Proximity partners of Zika virus NS4A in human HEK293 cells (BioID) (rows 1–156 of 312)

NS4A is a Zika virus transmembrane protein that bends the endoplasmic reticulum membrane to build the viral replication compartment. Here it was fused to the BirA biotin ligase at either end and expressed on induction in T-REx HEK293 cells. Proteins near the fusion were biotinylated, captured on streptavidin and compared with negative-control BioID samples.

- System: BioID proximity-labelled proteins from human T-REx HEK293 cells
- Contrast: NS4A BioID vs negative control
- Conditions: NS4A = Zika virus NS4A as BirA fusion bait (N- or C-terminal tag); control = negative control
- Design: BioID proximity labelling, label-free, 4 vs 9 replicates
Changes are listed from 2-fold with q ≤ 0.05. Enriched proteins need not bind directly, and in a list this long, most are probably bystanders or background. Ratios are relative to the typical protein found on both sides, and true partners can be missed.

Of 9313 proteins compared, 312 were enriched.

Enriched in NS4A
LMAN1 (Protein ERGIC-53) [P49257]: 130x, 4/4 agree, q=0.0002; POR (NADPH--cytochrome P450 reductase) [P16435]: 110x, 4/4 agree, q=2e-06; DHRS7 (Dehydrogenase/reductase SDR family member 7) [Q9Y394]: 82x, 4/4 agree, q=5e-06; BAG6 (Large proline-rich protein BAG6) [P46379]: 71x, 4/4 agree, q=8e-06; GPAT3 (Glycerol-3-phosphate acyltransferase 3) [Q53EU6]: 70x, 4/4 agree, q=5e-06; ZMPSTE24 (CAAX prenyl protease 1 homolog) [O75844]: 69x, 4/4 agree, q=5e-06; NDC1 (Nucleoporin NDC1) [Q9BTX1]: 65x, 4/4 agree, q=9e-06; DNAJC1 (DnaJ homolog subfamily C member 1) [Q96KC8]: 64x, 4/4 agree, q=9e-06; CAMLG (Guided entry of tail-anchored proteins factor CAMLG) [P49069]: 61x, 4/4 agree, q=6e-05; ATP6AP2 (Renin receptor) [O75787]: 58x, 4/4 agree, q=2e-05; SSR1 (Translocon-associated protein subunit alpha) [P43307]: 51x, 4/4 agree, q=6e-06; ATP13A1 (Endoplasmic reticulum transmembrane helix translocase) [Q9HD20]: 50x, 4/4 agree, q=0.0004; ATP6AP1 (V-type proton ATPase subunit S1) [Q15904]: 49x, 4/4 agree, q=2e-05; RABL3 (Rab-like protein 3) [Q5HYI8]: 49x, 4/4 agree, q=2e-05; HMOX2 (Heme oxygenase 2) [P30519]: 45x, 4/4 agree, q=5e-05; MOSPD2 (Motile sperm domain-containing protein 2) [Q8NHP6]: 44x, 4/4 agree, q=5e-06; ARL6IP5 (PRA1 family protein 3) [O75915]: 41x, 4/4 agree, q=0.0001; SOAT1 (Sterol O-acyltransferase 1) [P35610]: 40x, 4/4 agree, q=9e-05; STT3B (Dolichyl-diphosphooligosaccharide--protein glycosyltransferase subunit STT3B) [Q8TCJ2]: 37x, 4/4 agree, q=0.0003; EMC1 (ER membrane protein complex subunit 1) [Q8N766]: 36x, 4/4 agree, q=5e-05; EMC7 (Endoplasmic reticulum membrane protein complex subunit 7) [Q9NPA0]: 35x, 4/4 agree, q=4e-05; UBE2J1 (Ubiquitin-conjugating enzyme E2 J1) [Q9Y385]: 34x, 4/4 agree, q=7e-05; EIF2AK3 (Eukaryotic translation initiation factor 2-alpha kinase 3) [Q9NZJ5]: 31x, 4/4 agree, q=4e-05; GOSR2 (Golgi SNAP receptor complex member 2) [O14653]: 31x, 4/4 agree, q=0.0001; VMA21 (Vacuolar ATPase assembly integral membrane protein VMA21) [Q3ZAQ7]: 30x, 4/4 agree, q=0.0002; CCDC47 (PAT complex subunit CCDC47) [Q96A33]: 30x, 4/4 agree, q=0.0003; GPAT4 (Glycerol-3-phosphate acyltransferase 4) [Q86UL3]: 30x, 4/4 agree, q=0.0001; SAR1B (Small COPII coat GTPase SAR1B) [Q9Y6B6]: 29x, 4/4 agree, q=5e-05.
UBXN4 (UBX domain-containing protein 4) [Q92575]: 28x, 4/4 agree, q=7e-05; PDIA4 (Protein disulfide-isomerase A4) [P13667]: 28x, 4/4 agree, q=0.0002; BET1 (BET1 homolog) [O15155]: 28x, 4/4 agree, q=0.0004; TMEM120B (Transmembrane protein 120B) [A0PK00]: 28x, 4/4 agree, q=3e-05; VEZT (Vezatin) [Q9HBM0]: 28x, 4/4 agree, q=5e-05; CLGN (Calmegin) [O14967]: 27x, 4/4 agree, q=0.0002; ACSL3 (Fatty acid CoA ligase Acsl3) [O95573]: 27x, 4/4 agree, q=0.009; GPR89A (Golgi pH regulator A) [B7ZAQ6]: 27x, 4/4 agree, q=4e-05; DGKE (Diacylglycerol kinase epsilon) [P52429]: 26x, 4/4 agree, q=2e-05; EMC2 (ER membrane protein complex subunit 2) [Q15006]: 26x, 4/4 agree, q=0.0003; TMEM38B (Trimeric intracellular cation channel type B) [Q9NVV0]: 25x, 4/4 agree, q=6e-05; CISD2 (CDGSH iron-sulfur domain-containing protein 2) [Q8N5K1]: 25x, 4/4 agree, q=8e-05; SLC33A1 (Acetyl-coenzyme A transporter 1) [O00400]: 25x, 4/4 agree, q=0.0003; STX18 (Syntaxin-18) [Q9P2W9]: 25x, 4/4 agree, q=7e-05; AUP1 (Lipid droplet-regulating VLDL assembly factor AUP1) [Q9Y679]: 25x, 4/4 agree, q=7e-05; TEX264 (Testis-expressed protein 264) [Q9Y6I9]: 25x, 4/4 agree, q=0.0002; SNAP47 (Synaptosomal-associated protein 47) [Q5SQN1]: 25x, 4/4 agree, q=0.0003; PREB (Guanine nucleotide-exchange factor SEC12) [Q9HCU5]: 24x, 4/4 agree, q=5e-05; MAGT1 (Dolichyl-diphosphooligosaccharide--protein glycosyltransferase subunit MAGT1) [Q9H0U3]: 24x, 4/4 agree, q=0.005; DPY19L1 (Protein C-mannosyl-transferase DPY19L1) [Q2PZI1]: 23x, 4/4 agree, q=7e-05; SUN1 (SUN domain-containing protein 1) [O94901]: 23x, 4/4 agree, q=0.001; PDZD8 (PDZ domain-containing protein 8) [Q8NEN9]: 23x, 4/4 agree, q=0.0001; KTN1 (Kinectin) [Q86UP2]: 23x, 4/4 agree, q=0.0003; CLCC1 (Chloride channel CLIC-like protein 1) [Q96S66]: 22x, 4/4 agree, q=5e-05; LNPK (Endoplasmic reticulum junction formation protein lunapark) [Q9C0E8]: 22x, 4/4 agree, q=0.0001; TOR1AIP1 (Torsin-1A-interacting protein 1) [Q5JTV8]: 21x, 4/4 agree, q=0.0002; STX5 (Syntaxin-5) [Q13190]: 21x, 4/4 agree, q=0.001; TMX1 (Thioredoxin-related transmembrane protein 1) [Q9H3N1]: 21x, 4/4 agree, q=0.0002.
EMC4 (ER membrane protein complex subunit 4) [Q5J8M3]: 20x, 4/4 agree, q=0.0001; SPCS2 (Signal peptidase complex subunit 2) [Q15005]: 20x, 4/4 agree, q=0.0001; FAF2 (FAS-associated factor 2) [Q96CS3]: 19x, 4/4 agree, q=0.0002; ARHGAP1 (Rho GTPase-activating protein 1) [Q07960]: 19x, 4/4 agree, q=0.008; LMF2 (Lipase maturation factor 2) [Q9BU23]: 19x, 4/4 agree, q=0.003; AAAS (Aladin) [Q9NRG9]: 19x, 4/4 agree, q=3e-05; VRK2 (Serine/threonine-protein kinase VRK2) [Q86Y07]: 18x, 4/4 agree, q=0.006; TMEM161A (Transmembrane protein 161A) [Q9NX61]: 18x, 4/4 agree, q=0.001; TRIM13 (E3 ubiquitin-protein ligase TRIM13) [O60858]: 18x, 4/4 agree, q=0.0003; EMC3 (ER membrane protein complex subunit 3) [Q9P0I2]: 18x, 4/4 agree, q=0.0003; SLC3A2 (Amino acid transporter heavy chain SLC3A2) [P08195]: 18x, 4/4 agree, q=0.04; SMPD4 (Sphingomyelin phosphodiesterase 4) [Q9NXE4]: 18x, 4/4 agree, q=0.0003; LEMD3 (Inner nuclear membrane protein Man1) [Q9Y2U8]: 18x, 4/4 agree, q=0.002; GANAB (Neutral alpha-glucosidase AB) [Q14697]: 18x, 4/4 agree, q=0.0002; UBXN8 (UBX domain-containing protein 8) [O00124]: 18x, 4/4 agree, q=5e-05; EMC8 (ER membrane protein complex subunit 8) [O43402]: 18x, 4/4 agree, q=0.0002; UGGT1 (UDP-glucose:glycoprotein glucosyltransferase 1) [Q9NYU2]: 17x, 4/4 agree, q=0.0002; REEP6 (Receptor expression-enhancing protein 6) [Q96HR9]: 17x, 4/4 agree, q=5e-05; CALR (Calreticulin) [P27797]: 16x, 4/4 agree, q=0.002; PDIA3 (Protein disulfide-isomerase A3) [P30101]: 16x, 4/4 agree, q=0.0009; IKBIP (Inhibitor of nuclear factor kappa-B kinase-interacting protein) [Q70UQ0]: 16x, 4/4 agree, q=0.001; UBQLN1 (Ubiquilin-1) [Q9UMX0]: 16x, 4/4 agree, q=6e-05; NUP210 (Nuclear pore membrane glycoprotein 210) [Q8TEM1]: 16x, 4/4 agree, q=0.003; YIF1A (Protein YIF1A) [O95070]: 16x, 4/4 agree, q=0.001; TAPT1 (Transmembrane anterior posterior transformation protein 1 homolog) [Q6NXT6]: 15x, 4/4 agree, q=0.01; EI24 (Etoposide-induced protein 2.4 homolog) [O14681]: 15x, 4/4 agree, q=0.0006; ST7 (Suppressor of tumorigenicity 7 protein) [Q9NRC1]: 15x, 4/4 agree, q=0.0009; UBL4A (Ubiquitin-like protein 4A) [P11441]: 15x, 4/4 agree, q=0.0006.
YKT6 (Synaptobrevin homolog YKT6) [O15498]: 15x, 4/4 agree, q=0.0001; RAB3B (Ras-related protein Rab-3B) [P20337]: 15x, 4/4 agree, q=0.004; STIM2 (Stromal interaction molecule 2) [Q9P246]: 15x, 4/4 agree, q=0.002; TEX2 (Testis-expressed protein 2) [Q8IWB9]: 14x, 4/4 agree, q=0.0002; VKORC1L1 (Vitamin K epoxide reductase complex subunit 1-like protein 1) [Q8N0U8]: 14x, 4/4 agree, q=0.0004; SGPL1 (Sphingosine-1-phosphate lyase 1) [O95470]: 14x, 4/4 agree, q=0.009; CANX (Calnexin) [P27824]: 14x, 4/4 agree, q=3e-05; CDKAL1 (Threonylcarbamoyladenosine tRNA methylthiotransferase) [Q5VV42]: 14x, 4/4 agree, q=0.005; HM13 (Signal peptide peptidase) [Q8TCT9]: 14x, 4/4 agree, q=0.0009; CYP51A1 (Lanosterol 14-alpha demethylase) [Q16850]: 14x, 4/4 agree, q=0.0002; ISOC2 (Isochorismatase domain-containing protein 2) [Q96AB3]: 14x, 4/4 agree, q=0.0002; PLD3 (5'-3' exonuclease PLD3) [Q8IV08]: 14x, 4/4 agree, q=0.0003; HUWE1 (E3 ubiquitin-protein ligase HUWE1) [Q7Z6Z7]: 14x, 4/4 agree, q=0.0003; CKAP4 (Cytoskeleton-associated protein 4) [Q07065]: 14x, 4/4 agree, q=0.0004; RPN1 (Dolichyl-diphosphooligosaccharide--protein glycosyltransferase subunit 1) [P04843]: 13x, 4/4 agree, q=0.0004; TOR1AIP2 (Torsin-1A-interacting protein 2) [Q8NFQ8]: 13x, 4/4 agree, q=0.002; CHMP7 (Charged multivesicular body protein 7) [Q8WUX9]: 13x, 4/4 agree, q=0.005; RAB29 (Ras-related protein Rab-7L1) [O14966]: 13x, 4/4 agree, q=0.0002; SEC22B (Vesicle-trafficking protein SEC22b) [O75396]: 13x, 4/4 agree, q=7e-05; TMEM209 (Transmembrane protein 209) [Q96SK2]: 13x, 4/4 agree, q=0.0001; GRAMD1A (Protein Aster-A) [Q96CP6]: 13x, 4/4 agree, q=0.0002; SPCS3 (Signal peptidase complex subunit 3) [P61009]: 13x, 4/4 agree, q=0.003; DDOST (Dolichyl-diphosphooligosaccharide--protein glycosyltransferase 48 kDa subunit) [P39656]: 13x, 4/4 agree, q=0.001; DOLPP1 (Dolichyldiphosphatase 1) [Q86YN1]: 13x, 4/4 agree, q=0.005; CHP1 (Calcineurin B homologous protein 1) [Q99653]: 13x, 4/4 agree, q=0.003; ITGB1 (Integrin beta-1) [P05556]: 12x, 4/4 agree, q=0.003; SEC63 (Translocation protein SEC63 homolog) [Q9UGP8]: 12x, 4/4 agree, q=0.0005; STIM1 (Stromal interaction molecule 1) [Q13586]: 12x, 4/4 agree, q=0.002.
P03246 (E1B protein, small T-antigen) from Human adenovirus C serotype 5: 12x, 4/4 agree, q=0.001; VMP1 (Vacuole membrane protein 1) [Q96GC9]: 12x, 4/4 agree, q=0.005; AGPAT1 (1-acyl-sn-glycerol-3-phosphate acyltransferase alpha) [Q99943]: 12x, 4/4 agree, q=0.004; SRPRA (Signal recognition particle receptor subunit alpha) [P08240]: 12x, 4/4 agree, q=0.0002; NUP35 (Nucleoporin NUP35) [Q8NFH5]: 12x, 4/4 agree, q=0.0003; GET4 (Golgi to ER traffic protein 4 homolog) [Q7L5D6]: 12x, 4/4 agree, q=0.003; DCAKD (Dephospho-CoA kinase domain-containing protein) [Q8WVC6]: 12x, 4/4 agree, q=0.0005; SPCS1 (Signal peptidase complex subunit 1) [Q9Y6A9]: 11x, 4/4 agree, q=0.0004; RAB3GAP2 (Rab3 GTPase-activating protein non-catalytic subunit) [Q9H2M9]: 11x, 4/4 agree, q=0.009; EBP (3-beta-hydroxysteroid-Delta(8),Delta(7)-isomerase) [Q15125]: 11x, 4/4 agree, q=0.003; TBL2 (Transducin beta-like protein 2) [Q9Y4P3]: 11x, 4/4 agree, q=0.009; P4HB (Protein disulfide-isomerase) [P07237]: 11x, 4/4 agree, q=0.0005; ESYT1 (Extended synaptotagmin-1) [Q9BSJ8]: 11x, 4/4 agree, q=5e-06; RAB3GAP1 (Rab3 GTPase-activating protein catalytic subunit) [Q15042]: 11x, 4/4 agree, q=0.003; ITPR3 (Inositol 1,4,5-trisphosphate-gated calcium channel ITPR3) [Q14573]: 11x, 4/4 agree, q=0.0006; MACO1 (Macoilin) [Q8N5G2]: 11x, 4/4 agree, q=0.003; MBOAT7 (Membrane-bound acylglycerophosphatidylinositol O-acyltransferase MBOAT7) [Q96N66]: 11x, 4/4 agree, q=0.007; LRRC8C (Volume-regulated anion channel subunit LRRC8C) [Q8TDW0]: 11x, 4/4 agree, q=0.0009; SCFD2 (Sec1 family domain-containing protein 2) [Q8WU76]: 10x, 4/4 agree, q=0.0008; EMC10 (ER membrane protein complex subunit 10) [Q5UCC4]: 10x, 4/4 agree, q=0.002; PIGT (GPI-anchor transamidase component PIGT) [Q969N2]: 10x, 4/4 agree, q=0.002; LPGAT1 (Acyl-CoA:lysophosphatidylglycerol acyltransferase 1) [Q92604]: 10x, 4/4 agree, q=0.0002; ATL1 (Atlastin-1) [Q8WXF7]: 10x, 4/4 agree, q=0.006; SLC27A2 (Long-chain fatty acid transport protein 2) [O14975]: 10x, 4/4 agree, q=0.0007; C1orf43 (Protein C1orf43) [Q9BWL3]: 10x, 4/4 agree, q=0.004; REEP4 (Receptor expression-enhancing protein 4) [Q9H6H4]: 10x, 4/4 agree, q=0.002.

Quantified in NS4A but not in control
NOMO2/NOMO3 (BOS complex subunit NOMO2) [Q5JPE7]: 3/4 replicates; WFS1 (Wolframin) [O76024]: 4/4 replicates; BNIP1 (Vesicle transport protein SEC20) [Q12981]: 4/4 replicates; ACBD5 (Acyl-CoA-binding domain-containing protein 5) [Q5T8D3]: 3/4 replicates; VMA12 (Vacuolar ATPase assembly protein VMA12) [Q8N511]: 4/4 replicates; RETREG1 (Reticulophagy regulator 1) [Q9H6L5]: 4/4 replicates; MBOAT2 (Membrane-bound glycerophospholipid O-acyltransferase 2) [Q6ZWT7]: 4/4 replicates; USE1 (Vesicle transport protein USE1) [Q9NZ43]: 4/4 replicates; MMGT1 (ER membrane protein complex subunit 5) [Q8N4V1]: 4/4 replicates; RFT1 (Man(5)GlcNAc(2)-PP-dolichol translocation protein RFT1) [Q96AA3]: 4/4 replicates; EMC9 (ER membrane protein complex subunit 9) [Q9Y3B6]: 4/4 replicates; STING1 (Stimulator of interferon genes protein) [Q86WV6]: 4/4 replicates; PARP16 (Protein mono-ADP-ribosyltransferase PARP16) [Q8N5Y8]: 4/4 replicates; CERS4 (Ceramide synthase 4) [Q9HA82]: 4/4 replicates; PKD2 (Polycystin-2) [Q13563]: 4/4 replicates; HLA-C (HLA class I histocompatibility antigen, C alpha chain) [P10321]: 4/4 replicates; LMBR1 (Limb region 1 protein homolog) [Q8WVP7]: 4/4 replicates; XP_496041.7 (Putative golgin subfamily A member 6-like protein 6): 4/4 replicates.

Resident ER proteins dominate the enriched set, including EMC subunits, the ER translocase ATP13A1, CAMLG and the lipid enzymes GPAT3, GPAT4 and SOAT1. Labelled proteins also include the unfolded-protein-response kinase PERK (EIF2AK3). Proteins detected only with the bait include the innate immune adaptor STING1 and the reticulophagy receptor RETREG1 (FAM134B).